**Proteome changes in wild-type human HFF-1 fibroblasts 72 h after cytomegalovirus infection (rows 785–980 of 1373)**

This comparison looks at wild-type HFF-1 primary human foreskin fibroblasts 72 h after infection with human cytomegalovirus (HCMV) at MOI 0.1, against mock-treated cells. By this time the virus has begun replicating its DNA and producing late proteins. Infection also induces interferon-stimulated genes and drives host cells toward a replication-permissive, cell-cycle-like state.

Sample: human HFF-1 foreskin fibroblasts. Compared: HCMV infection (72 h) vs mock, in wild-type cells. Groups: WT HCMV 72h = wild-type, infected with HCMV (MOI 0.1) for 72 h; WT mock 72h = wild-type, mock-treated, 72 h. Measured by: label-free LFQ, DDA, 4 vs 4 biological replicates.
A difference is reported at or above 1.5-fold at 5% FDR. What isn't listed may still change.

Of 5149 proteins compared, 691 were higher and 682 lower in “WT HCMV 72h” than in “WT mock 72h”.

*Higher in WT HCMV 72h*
gene	protein_id	protein	factor	consistent_replicates
MESD	Q14696	LRP chaperone MESD	1.7x	4/4
GATAD2A	Q86YP4	Transcriptional repressor p66-alpha	1.7x	4/4
TMEM87A	Q8NBN3	Transmembrane protein 87A	1.7x	4/4
PWP2	Q15269	Periodic tryptophan protein 2 homolog	1.7x	4/4
CTR9	Q6PD62	RNA polymerase-associated protein CTR9 homolog	1.7x	4/4
CALCOCO1	Q9P1Z2	Calcium-binding and coiled-coil domain-containing protein 1	1.7x	4/4
DNTTIP2	Q5QJE6	Deoxynucleotidyltransferase terminal-interacting protein 2	1.7x	4/4
TFIP11	Q9UBB9	Tuftelin-interacting protein 11	1.7x	4/4
MFN1	Q8IWA4	Mitofusin-1	1.7x	4/4
ADPGK	Q9BRR6	ADP-dependent glucokinase	1.7x	4/4
WDR75	Q8IWA0	WD repeat-containing protein 75	1.7x	4/4
SUPT5H	O00267	Transcription elongation factor SPT5	1.7x	4/4
CLPTM1L	Q96KA5	Lipid scramblase CLPTM1L	1.7x	4/4
LYN	P07948	Tyrosine-protein kinase Lyn	1.7x	4/4
SLU7	O95391	Pre-mRNA-splicing factor SLU7	1.7x	4/4
CHCHD4	Q8N4Q1	Mitochondrial intermembrane space import and assembly protein 40	1.7x	4/4
TBL3	Q12788	Transducin beta-like protein 3	1.7x	4/4
ATP6AP1	Q15904	V-type proton ATPase subunit S1	1.7x	4/4
ATP1B1	P05026	Sodium/potassium-transporting ATPase subunit beta-1	1.7x	4/4
SAP130	Q9H0E3	Histone deacetylase complex subunit SAP130	1.7x	4/4
KDM2A	Q9Y2K7	Lysine-specific demethylase 2A	1.7x	4/4
IMP4	Q96G21	U3 small nucleolar ribonucleoprotein protein IMP4	1.7x	4/4
RDH14	Q9HBH5	Retinol dehydrogenase 14	1.7x	4/4
RPA1	P27694	Replication protein A 70 kDa DNA-binding subunit	1.7x	4/4
SQLE	Q14534	Squalene monooxygenase	1.7x	4/4
SERINC1	Q9NRX5	Serine incorporator 1	1.7x	4/4
MTREX	P42285	Exosome RNA helicase MTR4	1.7x	4/4
NIPA1	Q7RTP0	Magnesium transporter NIPA1	1.7x	4/4
PTRH2	Q9Y3E5	Peptidyl-tRNA hydrolase 2, mitochondrial	1.7x	4/4
SEL1L	Q9UBV2	Protein sel-1 homolog 1	1.7x	4/4
MRPL17	Q9NRX2	Large ribosomal subunit protein bL17m	1.7x	4/4
SLMAP	Q14BN4	Sarcolemmal membrane-associated protein	1.7x	4/4
EXOSC5	Q9NQT4	Exosome complex component RRP46	1.7x	4/4
TTC13	Q8NBP0	Tetratricopeptide repeat protein 13	1.7x	4/4
SAMD9	Q5K651	Sterile alpha motif domain-containing protein 9	1.7x	4/4
CCDC51	Q96ER9	Mitochondrial potassium channel	1.7x	4/4
MSH2	P43246	DNA mismatch repair protein Msh2	1.7x	4/4
UTP4	Q969X6	U3 small nucleolar RNA-associated protein 4 homolog	1.7x	4/4
SPEN	Q96T58	Msx2-interacting protein	1.7x	4/4
ORC3	Q9UBD5	Origin recognition complex subunit 3	1.7x	4/4
PKD2	Q13563	Polycystin-2	1.7x	4/4
AQR	O60306	RNA helicase aquarius	1.7x	4/4
POLD3	Q15054	DNA polymerase delta subunit 3	1.7x	4/4
STBD1	O95210	Starch-binding domain-containing protein 1	1.7x	4/4
ATAD1	Q8NBU5	Outer mitochondrial transmembrane helix translocase	1.7x	4/4
EXOSC9	Q06265	Exosome complex component RRP45	1.7x	4/4
PSMB10	P40306	Proteasome subunit beta type-10	1.7x	4/4
INTS11	Q5TA45	Integrator complex subunit 11	1.7x	4/4
SLC5A3	P53794	Sodium/myo-inositol cotransporter	1.7x	4/4
RAB31	Q13636	Ras-related protein Rab-31	1.7x	4/4
OXA1L	Q15070	Mitochondrial inner membrane protein OXA1L	1.7x	4/4
LRP10	Q7Z4F1	Low-density lipoprotein receptor-related protein 10	1.7x	4/4
PSME3IP1	Q9GZU8	PSME3-interacting protein	1.7x	4/4
TM9SF1	O15321	Transmembrane 9 superfamily member 1	1.7x	4/4
WDR36	Q8NI36	WD repeat-containing protein 36	1.7x	4/4
HSPD1	P10809	60 kDa heat shock protein, mitochondrial	1.7x	4/4
YTHDF2	Q9Y5A9	YTH domain-containing family protein 2	1.7x	4/4
GEMIN4	P57678	Gem-associated protein 4	1.7x	4/4
ORMDL2	Q53FV1	ORM1-like protein 2	1.7x	4/4
CPSF2	Q9P2I0	Cleavage and polyadenylation specificity factor subunit 2	1.7x	4/4
SLC25A6	P12236	ADP/ATP translocase 3	1.7x	4/4
DDX5	P17844	Probable ATP-dependent RNA helicase DDX5	1.7x	4/4
NOP14	P78316	Nucleolar protein 14	1.7x	4/4
SLTM	Q9NWH9	SAFB-like transcription modulator	1.7x	4/4
DDX39A	O00148	ATP-dependent RNA helicase DDX39A	1.7x	4/4
CANT1	Q8WVQ1	Soluble calcium-activated nucleotidase 1	1.7x	4/4
OPA1	O60313	Dynamin-like GTPase OPA1, mitochondrial	1.7x	4/4
TMEM115	Q12893	Transmembrane protein 115	1.7x	3/3
TMEM97	Q5BJF2	Sigma intracellular receptor 2	1.7x	4/4
EMC1	Q8N766	ER membrane protein complex subunit 1	1.7x	4/4
RMDN3	Q96TC7	Regulator of microtubule dynamics protein 3	1.7x	4/4
TEX264	Q9Y6I9	Testis-expressed protein 264	1.7x	4/4
CHCHD2/CHCHD2P9	Q9Y6H1	Coiled-coil-helix-coiled-coil-helix domain-containing protein 2	1.7x	3/3
CST3	P01034	Cystatin-C	1.7x	2/2
SLC39A14	Q15043	Metal cation symporter ZIP14	1.6x	4/4
TAF6	P49848	Transcription initiation factor TFIID subunit 6	1.6x	4/4
CTSL	P07711	Procathepsin L	1.6x	4/4
FNDC3A	Q9Y2H6	Fibronectin type-III domain-containing protein 3A	1.6x	4/4
SGPP1	Q9BX95	Sphingosine-1-phosphate phosphatase 1	1.6x	4/4
SUCLA2	Q9P2R7	Succinate--CoA ligase [ADP-forming] subunit beta, mitochondrial	1.6x	4/4
RRP9	O43818	U3 small nucleolar RNA-interacting protein 2	1.6x	4/4
PDCD11	Q14690	Protein RRP5 homolog	1.6x	4/4
DOCK6	Q96HP0	Dedicator of cytokinesis protein 6	1.6x	4/4
CDK9	P50750	Cyclin-dependent kinase 9	1.6x	4/4
CALCOCO2	Q13137	Calcium-binding and coiled-coil domain-containing protein 2	1.6x	4/4
NSUN5	Q96P11	28S rRNA (cytosine-C(5))-methyltransferase	1.6x	4/4
RSPRY1	Q96DX4	RING finger and SPRY domain-containing protein 1	1.6x	4/4
CDK7	P50613	Cyclin-dependent kinase 7	1.6x	4/4
CTDSPL2	Q05D32	CTD small phosphatase-like protein 2	1.6x	4/4
LARS2	Q15031	Leucine--tRNA ligase, mitochondrial	1.6x	4/4
HMOX2	P30519	Heme oxygenase 2	1.6x	4/4
CARS2	Q9HA77	Probable cysteine--tRNA ligase, mitochondrial	1.6x	4/4
NUP50	Q9UKX7	Nuclear pore complex protein Nup50	1.6x	4/4
RTN3	O95197	Reticulon-3	1.6x	4/4
SFXN1	Q9H9B4	Sideroflexin-1	1.6x	4/4
TRABD	Q9H4I3	TraB domain-containing protein	1.6x	4/4
SEC24A	O95486	Protein transport protein Sec24A	1.6x	4/4
TOP1	P11387	DNA topoisomerase 1	1.6x	4/4

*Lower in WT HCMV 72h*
gene	protein_id	name	factor	consistent_replicates
HDGF	P51858	Hepatoma-derived growth factor	1.8x	4/4
SEPTIN2	Q15019	Septin-2	1.8x	4/4
PTPN11	Q06124	Tyrosine-protein phosphatase non-receptor type 11	1.8x	4/4
ELP3	Q9H9T3	Elongator complex protein 3	1.8x	4/4
GCLM	P48507	Glutamate--cysteine ligase regulatory subunit	1.8x	4/4
PARVA	Q9NVD7	Alpha-parvin	1.8x	4/4
OXTR	P30559	Oxytocin receptor	1.8x	2/2
DAP	P51397	Death-associated protein 1	1.8x	4/4
MYL12A	P19105	Myosin regulatory light chain 12A	1.8x	4/4
GAMT	Q14353	Guanidinoacetate N-methyltransferase	1.8x	4/4
LMO7	Q8WWI1	LIM domain only protein 7	1.8x	4/4
PEBP1	P30086	Phosphatidylethanolamine-binding protein 1	1.7x	4/4
ABCF3	Q9NUQ8	ATP-binding cassette sub-family F member 3	1.7x	4/4
FLNC	Q14315	Filamin-C	1.7x	4/4
ADCY9	O60503	Adenylate cyclase type 9	1.7x	3/3
BABAM2	Q9NXR7	BRISC and BRCA1-A complex member 2	1.7x	4/4
MYL6B	P14649	Myosin light chain 6B	1.7x	4/4
FBLN2	P98095	Fibulin-2	1.7x	4/4
VPS51	Q9UID3	Vacuolar protein sorting-associated protein 51 homolog	1.7x	4/4
MCRIP1	C9JLW8	Mapk-regulated corepressor-interacting protein 1	1.7x	4/4
CTNNA1	P35221	Catenin alpha-1	1.7x	4/4
WDR1	O75083	WD repeat-containing protein 1	1.7x	4/4
TCF12	Q99081	Transcription factor 12	1.7x	3/3
PFN1	P07737	Profilin-1	1.7x	4/4
SERPINH1	P50454	Serpin H1	1.7x	4/4
TAGLN2	P37802	Transgelin-2	1.7x	4/4
RAF1	P04049	RAF proto-oncogene serine/threonine-protein kinase	1.7x	4/4
MAP4	P27816	Microtubule-associated protein 4	1.7x	4/4
PPP3CA	Q08209	Protein phosphatase 3 catalytic subunit alpha	1.7x	4/4
QPRT	Q15274	Nicotinate-nucleotide pyrophosphorylase [carboxylating]	1.7x	4/4
GSTP1	P09211	Glutathione S-transferase P	1.7x	4/4
DDT/DDTL	P30046	D-dopachrome decarboxylase	1.7x	4/4
RPL22L1	Q6P5R6	Ribosomal protein eL22-like	1.7x	2/2
STAT6	P42226	Signal transducer and activator of transcription 6	1.7x	4/4
TRIOBP	Q9H2D6	TRIO and F-actin-binding protein	1.7x	4/4
CDC42BPB	Q9Y5S2	Serine/threonine-protein kinase MRCK beta	1.7x	4/4
TKFC	Q3LXA3	Triokinase/FMN cyclase	1.7x	4/4
SGCB	Q16585	Beta-sarcoglycan	1.7x	4/4
TMSB4X	P62328	Thymosin beta-4	1.7x	4/4
RASA1	P20936	Ras GTPase-activating protein 1	1.7x	4/4
PARK7	Q99497	Parkinson disease protein 7	1.7x	4/4
TBC1D5	Q92609	TBC1 domain family member 5	1.7x	4/4
HERC4	Q5GLZ8	Probable E3 ubiquitin-protein ligase HERC4	1.7x	4/4
DAD1	P61803	Dolichyl-diphosphooligosaccharide--protein glycosyltransferase subunit DAD1	1.7x	4/4
PIK3R1	P27986	Phosphatidylinositol 3-kinase regulatory subunit alpha	1.7x	3/3
PTPRG	P23470	Receptor-type tyrosine-protein phosphatase gamma	1.7x	4/4
WNK1	Q9H4A3	Serine/threonine-protein kinase WNK1	1.7x	4/4
BAG2	O95816	BAG family molecular chaperone regulator 2	1.7x	4/4
IDUA	P35475	Alpha-L-iduronidase	1.7x	4/4
PTGR1	Q14914	Prostaglandin reductase 1	1.7x	4/4
NAA35	Q5VZE5	N-alpha-acetyltransferase 35, NatC auxiliary subunit	1.7x	4/4
ARHGEF2	Q92974	Rho guanine nucleotide exchange factor 2	1.7x	4/4
ANXA1	P04083	Annexin A1	1.7x	4/4
GSDME	O60443	Gasdermin-E	1.7x	4/4
LPIN1	Q14693	Phosphatidate phosphatase LPIN1	1.7x	4/4
UFC1	Q9Y3C8	Ubiquitin-fold modifier-conjugating enzyme 1	1.7x	4/4
PDLIM1	O00151	PDZ and LIM domain protein 1	1.7x	4/4
PGLS	O95336	6-phosphogluconolactonase	1.7x	4/4
MAPK3	P27361	Mitogen-activated protein kinase 3	1.7x	4/4
SEC13	P55735	Protein SEC13 homolog	1.7x	4/4
PLCD3	Q8N3E9	1-phosphatidylinositol 4,5-bisphosphate phosphodiesterase delta-3	1.7x	3/3
ADI1	Q9BV57	Acireductone dioxygenase	1.7x	4/4
SNTB1	Q13884	Beta-1-syntrophin	1.7x	4/4
PTMS	P20962	Parathymosin	1.7x	4/4
IGF2BP2	Q9Y6M1	Insulin-like growth factor 2 mRNA-binding protein 2	1.7x	4/4
RPS12	P25398	Small ribosomal subunit protein eS12	1.7x	4/4
YAP1	P46937	Transcriptional coactivator YAP1	1.7x	4/4
PDXK	O00764	Pyridoxal kinase	1.7x	4/4
CARM1	Q86X55	Histone-arginine methyltransferase CARM1	1.7x	4/4
PLS3	P13797	Plastin-3	1.7x	4/4
ITSN1	Q15811	Intersectin-1	1.7x	4/4
GFUS	Q13630	GDP-L-fucose synthase	1.7x	4/4
TLN2	Q9Y4G6	Talin-2	1.7x	4/4
MVP	Q14764	Major vault protein	1.7x	4/4
PHLDB2	Q86SQ0	Pleckstrin homology-like domain family B member 2	1.7x	4/4
CFL2	Q9Y281	Cofilin-2	1.7x	4/4
BNIP3L	O60238	BCL2/adenovirus E1B 19 kDa protein-interacting protein 3-like	1.7x	4/4
MYO1C	O00159	Unconventional myosin-Ic	1.7x	4/4
AK5	Q9Y6K8	Adenylate kinase isoenzyme 5	1.7x	4/4
CPNE1	Q99829	Copine-1	1.7x	4/4
ALDOC	P09972	Fructose-bisphosphate aldolase C	1.7x	4/4
ARPC4	P59998	Actin-related protein 2/3 complex subunit 4	1.7x	4/4
MAPK14	Q16539	Mitogen-activated protein kinase 14	1.7x	4/4
SERPINB6	P35237	Serpin B6	1.7x	4/4
OBSL1	O75147	Obscurin-like protein 1	1.7x	2/2
NOTCH2	Q04721	Neurogenic locus notch homolog protein 2	1.7x	4/4
PRKAA1	Q13131	5'-AMP-activated protein kinase catalytic subunit alpha-1	1.7x	4/4
PCYT2	Q99447	Ethanolamine-phosphate cytidylyltransferase	1.7x	4/4
SIPA1	Q96FS4	Signal-induced proliferation-associated protein 1	1.7x	4/4
PPP1R2/PPP1R2B	P41236	Protein phosphatase inhibitor 2	1.7x	4/4
CCDC124	Q96CT7	Coiled-coil domain-containing protein 124	1.7x	4/4
PGD	P52209	6-phosphogluconate dehydrogenase, decarboxylating	1.7x	4/4
ZC3H7B	Q9UGR2	Zinc finger CCCH domain-containing protein 7B	1.7x	4/4
DOCK1	Q14185	Dedicator of cytokinesis protein 1	1.7x	4/4
CNTNAP1	P78357	Contactin-associated protein 1	1.7x	4/4
NUCKS1	Q9H1E3	Nuclear ubiquitous casein and cyclin-dependent kinase substrate 1	1.7x	4/4
NQO2	P16083	Ribosyldihydronicotinamide dehydrogenase [quinone]	1.7x	4/4
ARPC1A	Q92747	Actin-related protein 2/3 complex subunit 1A	1.7x	4/4